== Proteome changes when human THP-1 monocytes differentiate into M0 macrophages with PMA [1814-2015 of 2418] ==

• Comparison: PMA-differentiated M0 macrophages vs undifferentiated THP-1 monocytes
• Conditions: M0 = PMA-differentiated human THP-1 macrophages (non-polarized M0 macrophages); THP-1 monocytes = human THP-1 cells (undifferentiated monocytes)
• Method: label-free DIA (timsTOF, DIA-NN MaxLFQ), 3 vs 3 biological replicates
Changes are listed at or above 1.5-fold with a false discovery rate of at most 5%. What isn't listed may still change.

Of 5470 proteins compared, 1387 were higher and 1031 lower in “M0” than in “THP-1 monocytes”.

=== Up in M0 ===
• PLBD2, Putative phospholipase B-like 2 | 1.9×
• PEX14, Peroxisomal membrane protein PEX14 | 1.9×
• RAB43, Ras-related protein Rab-43 | 1.9×
• TMED2, Transmembrane emp24 domain-containing protein 2 | 1.9×
• DERL1, Derlin-1 | 1.9×
• TIGAR, Fructose-2,6-bisphosphatase TIGAR | 1.9×
• NCLN, BOS complex subunit NCLN | 1.9×
• ACOT13, Acyl-coenzyme A thioesterase 13 | 1.9×
• NDUFB5, NADH dehydrogenase [ubiquinone] 1 beta subcomplex subunit 5, mitochondrial | 1.9×
• MECR, Enoyl-[acyl-carrier-protein] reductase, mitochondrial | 1.9×
• KANK2, KN motif and ankyrin repeat domain-containing protein 2 | 1.9×
• POSTN, Periostin | 1.9×
• CHMP1B, Charged multivesicular body protein 1b | 1.9×
• COX6C, Cytochrome c oxidase subunit 6C | 1.9×
• TWF1, Twinfilin-1 | 1.9×
• PMPCB, Mitochondrial-processing peptidase subunit beta | 1.9×
• STK11IP, Serine/threonine-protein kinase 11-interacting protein | 1.9×
• CPNE3, Copine-3 | 1.9×
• PDLIM7, PDZ and LIM domain protein 7 | 1.9×
• IBA57, Iron-sulfur cluster assembly factor IBA57, mitochondrial | 1.9×
• TMED10, Transmembrane emp24 domain-containing protein 10 | 1.9×
• TIMM8A, Mitochondrial import inner membrane translocase subunit Tim8 A | 1.9×
• DOP1B, Protein DOP1B | 1.9×
• AGK, Acylglycerol kinase, mitochondrial | 1.9×
• SLC25A4, ADP/ATP translocase 1 | 1.9×
• APH1B, Gamma-secretase subunit APH-1B | 1.9×
• ERLIN2, Erlin-2 | 1.9×
• TBCK, TBC domain-containing protein kinase-like protein | 1.9×
• DLAT, Dihydrolipoyllysine-residue acetyltransferase component of pyruvate dehydrogenase complex, mitochondrial | 1.9×
• NDUFB4, NADH dehydrogenase [ubiquinone] 1 beta subcomplex subunit 4 | 1.9×
• TOMM5, Mitochondrial import receptor subunit TOM5 homolog | 1.9×
• VTI1B, Vesicle transport through interaction with t-SNAREs homolog 1B | 1.9×
• XPNPEP3, Xaa-Pro aminopeptidase 3 | 1.9×
• CHCHD3, MICOS complex subunit MIC19 | 1.9×
• PGPEP1, Pyroglutamyl-peptidase 1 | 1.9×
• RETREG3, Reticulophagy regulator 3 | 1.9×
• IFIH1, Interferon-induced helicase C domain-containing protein 1 | 1.9×
• GDAP2, Ganglioside-induced differentiation-associated protein 2 | 1.9×
• TRIM26, Tripartite motif-containing protein 26 | 1.9×
• AGPAT1, 1-acyl-sn-glycerol-3-phosphate acyltransferase alpha | 1.9×
• DIRAS1, GTP-binding protein Di-Ras1 | 1.9×
• XPR1, Solute carrier family 53 member 1 | 1.9×
• C11orf68, UPF0696 protein C11orf68 | 1.9×
• MRPL51, Large ribosomal subunit protein mL51 | 1.9×
• SIRPA, Tyrosine-protein phosphatase non-receptor type substrate 1 | 1.9×
• MBP, Myelin basic protein | 1.9×
• FTL, Ferritin light chain | 1.9×
• ATP6V0A2, V-type proton ATPase 116 kDa subunit a 2 | 1.9×
• RAB5C, Ras-related protein Rab-5C | 1.9×
• IRF5, Interferon regulatory factor 5 | 1.9×
• SUCLG1, Succinate--CoA ligase [ADP/GDP-forming] subunit alpha, mitochondrial | 1.9×
• ATP6AP1, V-type proton ATPase subunit S1 | 1.9×
• PPCS, Phosphopantothenate--cysteine ligase | 1.9×
• FNDC3A, Fibronectin type-III domain-containing protein 3A | 1.9×
• TMEM68, DGAT1/2-independent enzyme synthesizing storage lipids | 1.9×
• HINT3, Adenosine 5'-monophosphoramidase HINT3 | 1.9×
• MIPEP, Mitochondrial intermediate peptidase | 1.9×
• AP2A2, AP-2 complex subunit alpha-2 | 1.9×
• LIMS1, LIM and senescent cell antigen-like-containing domain protein 1 | 1.9×
• UQCC4, Ubiquinol-cytochrome c reductase complex assembly factor 4 | 1.9×
• TMEM165, Putative divalent cation/proton antiporter TMEM165 | 1.9×
• SUN1, SUN domain-containing protein 1 | 1.9×
• MCCC1, Methylcrotonoyl-CoA carboxylase subunit alpha, mitochondrial | 1.9×
• ERO1A, ERO1-like protein alpha | 1.9×
• DPP3, Dipeptidyl peptidase 3 | 1.9×
• NDUFB7, NADH dehydrogenase [ubiquinone] 1 beta subcomplex subunit 7 | 1.9×
• LPCAT2, Lysophosphatidylcholine acyltransferase 2 | 1.9×
• CYBA, Cytochrome b-245 light chain | 1.9×
• M6PR, Cation-dependent mannose-6-phosphate receptor | 1.9×
• RTN3, Reticulon-3 | 1.9×
• TMEM109, Voltage-gated monoatomic cation channel TMEM109 | 1.9×
• WARS2, Tryptophan--tRNA ligase, mitochondrial | 1.9×
• GGCX, Vitamin K-dependent gamma-carboxylase | 1.9×
• CHCHD4, Mitochondrial intermembrane space import and assembly protein 40 | 1.9×
• UFL1, E3 UFM1-protein ligase 1 | 1.9×
• NFS1, Cysteine desulfurase | 1.9×
• HADHB, Trifunctional enzyme subunit beta, mitochondrial | 1.9×
• STARD3NL, STARD3 N-terminal-like protein | 1.9×
• MSRA, Mitochondrial peptide methionine sulfoxide reductase | 1.8×
• PEX3, Peroxisomal biogenesis factor 3 | 1.8×
• SLC25A13, Electrogenic aspartate/glutamate antiporter SLC25A13, mitochondrial | 1.8×
• SLC25A40, Mitochondrial glutathione transporter SLC25A40 | 1.8×
• ATG9A, Autophagy-related protein 9A | 1.8×
• FCGRT, IgG receptor FcRn large subunit p51 | 1.8×
• KDSR, 3-ketodihydrosphingosine reductase | 1.8×
• EMP3, Epithelial membrane protein 3 | 1.8×
• POLDIP2, Polymerase delta-interacting protein 2 | 1.8×
• MTIF2, Translation initiation factor IF-2, mitochondrial | 1.8×
• ACADSB, Short/branched chain specific acyl-CoA dehydrogenase, mitochondrial | 1.8×
• DEGS1, Sphingolipid delta(4)-desaturase DES1 | 1.8×
• SRXN1, Sulfiredoxin-1 | 1.8×
• BAG3, BAG family molecular chaperone regulator 3 | 1.8×
• TLN2, Talin-2 | 1.8×
• RNF213, E3 ubiquitin-protein ligase RNF213 | 1.8×
• SDF2, Stromal cell-derived factor 2 | 1.8×
• FAM210A, Protein FAM210A | 1.8×
• SH3BP1, SH3 domain-binding protein 1 | 1.8×
• IST1, IST1 homolog | 1.8×
• TMEM70, Transmembrane protein 70, mitochondrial | 1.8×
• UBTD1, Ubiquitin domain-containing protein 1 | 1.8×
• SEC62, Translocation protein SEC62 | 1.8×

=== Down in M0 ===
• RNF20, E3 ubiquitin-protein ligase BRE1A | 1.6×
• ELMO1, Engulfment and cell motility protein 1 | 1.6×
• PDS5B, Sister chromatid cohesion protein PDS5 homolog B | 1.6×
• CIAPIN1, Anamorsin | 1.6×
• GABARAPL2, Gamma-aminobutyric acid receptor-associated protein-like 2 | 1.6×
• UIMC1, BRCA1-A complex subunit RAP80 | 1.6×
• MAPKAPK2, MAP kinase-activated protein kinase 2 | 1.6×
• FXR1, RNA-binding protein FXR1 | 1.6×
• PQBP1, Polyglutamine-binding protein 1 | 1.6×
• EDF1, Endothelial differentiation-related factor 1 | 1.6×
• PIKFYVE, 1-phosphatidylinositol 3-phosphate 5-kinase | 1.6×
• NUBP1, Cytosolic Fe-S cluster assembly factor NUBP1 | 1.6×
• NAA50, N-alpha-acetyltransferase 50 | 1.6×
• GTF3C3, General transcription factor 3C polypeptide 3 | 1.6×
• IDI1, Isopentenyl-diphosphate Delta-isomerase 1 | 1.6×
• LRRC8D, Volume-regulated anion channel subunit LRRC8D | 1.6×
• RPL21, Large ribosomal subunit protein eL21 | 1.6×
• YEATS4, YEATS domain-containing protein 4 | 1.6×
• COX19, Cytochrome c oxidase assembly protein COX19 | 1.6×
• CCDC43, Coiled-coil domain-containing protein 43 | 1.6×
• SEPTIN6, Septin-6 | 1.6×
• WDR74, WD repeat-containing protein 74 | 1.6×
• CCT8, T-complex protein 1 subunit theta | 1.6×
• ANXA8, Annexin A8 | 1.6×
• EIF3B, Eukaryotic translation initiation factor 3 subunit B | 1.6×
• MRTO4, mRNA turnover protein 4 homolog | 1.6×
• ZMYM2, Zinc finger MYM-type protein 2 | 1.6×
• PDCD11, Protein RRP5 homolog | 1.6×
• CRADD, Death domain-containing protein CRADD | 1.6×
• PDF, Peptide deformylase, mitochondrial | 1.6×
• KEAP1, Kelch-like ECH-associated protein 1 | 1.6×
• CD47, Leukocyte surface antigen CD47 | 1.6×
• IWS1, Protein IWS1 homolog | 1.6×
• RIPK2, Receptor-interacting serine/threonine-protein kinase 2 | 1.6×
• DUSP12, Dual specificity protein phosphatase 12 | 1.6×
• LRRFIP1, Leucine-rich repeat flightless-interacting protein 1 | 1.6×
• STAT3, Signal transducer and activator of transcription 3 | 1.6×
• CCNT1, Cyclin-T1 | 1.6×
• RPAP3, RNA polymerase II-associated protein 3 | 1.6×
• MORF4L1, Mortality factor 4-like protein 1 | 1.6×
• C2CD5, C2 domain-containing protein 5 | 1.6×
• POLDIP3, Polymerase delta-interacting protein 3 | 1.6×
• RUVBL1, RuvB-like 1 | 1.6×
• UBFD1, Ubiquitin domain-containing protein UBFD1 | 1.6×
• SEPTIN11, Septin-11 | 1.6×
• MTRR, Methionine synthase reductase | 1.6×
• TSEN54, tRNA-splicing endonuclease subunit Sen54 | 1.6×
• RBM33, RNA-binding protein 33 | 1.6×
• YY1, Transcriptional repressor protein YY1 | 1.6×
• SPAG7, Sperm-associated antigen 7 | 1.6×
• LYSMD2, LysM and putative peptidoglycan-binding domain-containing protein 2 | 1.6×
• EBNA1BP2, Probable rRNA-processing protein EBP2 | 1.5×
• ABCE1, ATP-binding cassette sub-family E member 1 | 1.5×
• MEA1, Male-enhanced antigen 1 | 1.5×
• MAT2B, Methionine adenosyltransferase 2 subunit beta | 1.5×
• CHUK, Inhibitor of nuclear factor kappa-B kinase subunit alpha | 1.5×
• ARHGAP4, Rho GTPase-activating protein 4 | 1.5×
• GLMN, Glomulin | 1.5×
• EIF5B, Eukaryotic translation initiation factor 5B | 1.5×
• G3BP1, Ras GTPase-activating protein-binding protein 1 | 1.5×
• IPO4, Importin-4 | 1.5×
• AKAP17A, A-kinase anchor protein 17A | 1.5×
• ETV6, Transcription factor ETV6 | 1.5×
• FAU, Ubiquitin-like FUBI-ribosomal protein eS30 fusion protein | 1.5×
• RBM8A, RNA-binding protein 8A | 1.5×
• SYAP1, Synapse-associated protein 1 | 1.5×
• TRIR, Telomerase RNA component interacting RNase | 1.5×
• LARS1, Leucine--tRNA ligase, cytoplasmic | 1.5×
• EXOSC8, Exosome complex component RRP43 | 1.5×
• MCRIP2, MAPK regulated corepressor interacting protein 2 | 1.5×
• IPO8, Importin-8 | 1.5×
• UBE2I, SUMO-conjugating enzyme UBC9 | 1.5×
• TBC1D15, TBC1 domain family member 15 | 1.5×
• RPS21, Small ribosomal subunit protein eS21 | 1.5×
• DDX54, ATP-dependent RNA helicase DDX54 | 1.5×
• TARDBP, TAR DNA-binding protein 43 | 1.5×
• BTK, Tyrosine-protein kinase BTK | 1.5×
• NOP53, Ribosome biogenesis protein NOP53 | 1.5×
• SRBD1, S1 RNA-binding domain-containing protein 1 | 1.5×
• LAS1L, Ribosomal biogenesis protein LAS1L | 1.5×
• MRI1, Methylthioribose-1-phosphate isomerase | 1.5×
• SRSF9, Serine/arginine-rich splicing factor 9 | 1.5×
• DDX19A, ATP-dependent RNA helicase DDX19A | 1.5×
• GMFG, Glia maturation factor gamma | 1.5×
• NAA10, N-alpha-acetyltransferase 10 | 1.5×
• BST1, ADP-ribosyl cyclase/cyclic ADP-ribose hydrolase 2 | 1.5×
• THOC3, THO complex subunit 3 | 1.5×
• RRP9, U3 small nucleolar RNA-interacting protein 2 | 1.5×
• RPL26L1, Ribosomal protein uL24-like | 1.5×
• PARP1, Poly [ADP-ribose] polymerase 1 | 1.5×
• CNOT2, CCR4-NOT transcription complex subunit 2 | 1.5×
• RPL7L1, Ribosomal protein uL30-like | 1.5×
• GSDMD, Gasdermin-D | 1.5×
• CEBPZ, CCAAT/enhancer-binding protein zeta | 1.5×
• WDR46, WD repeat-containing protein 46 | 1.5×
• HDAC1, Histone deacetylase 1 | 1.5×
• SUGP1, SURP and G-patch domain-containing protein 1 | 1.5×
• RPL32, Large ribosomal subunit protein eL32 | 1.5×
• UCKL1, Uridine-cytidine kinase-like 1 | 1.5×
• KDM3B, Lysine-specific demethylase 3B | 1.5×
• LEO1, RNA polymerase-associated protein LEO1 | 1.5×